Title: Proteus mirabilis Fumarate reductase subunit D (frdD)

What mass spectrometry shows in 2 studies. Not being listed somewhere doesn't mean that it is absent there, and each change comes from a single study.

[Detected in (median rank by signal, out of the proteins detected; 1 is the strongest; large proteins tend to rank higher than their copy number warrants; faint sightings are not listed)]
- cultured cells	#1100 of 1700 (1 study)
- biofilm (Proteus mirabilis with Escherichia coli with Enterococcus faecalis)	#3600 of 5700 (1 study)
- biofilm (Proteus mirabilis with Enterococcus faecalis)	#3400 of 5000 (1 study)
- biofilm (Proteus mirabilis with Escherichia coli)	#3700 of 5300 (1 study)